Title: clpP – ATP-dependent Clp protease proteolytic subunit, Flavobacterium johnsoniae

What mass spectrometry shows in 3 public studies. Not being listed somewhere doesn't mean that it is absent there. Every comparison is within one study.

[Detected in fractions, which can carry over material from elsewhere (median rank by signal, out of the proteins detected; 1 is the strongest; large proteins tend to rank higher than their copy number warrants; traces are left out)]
• cultured cells, outer membrane: rank 46 of 1800 (1 study)
• cultured cells, membranes: rank 210 of 1600 (1 study)
• cultured cells, culture medium: rank 210 of 1200 (1 study)
• cultured cells, soluble fraction: rank 490 of 2400 (1 study)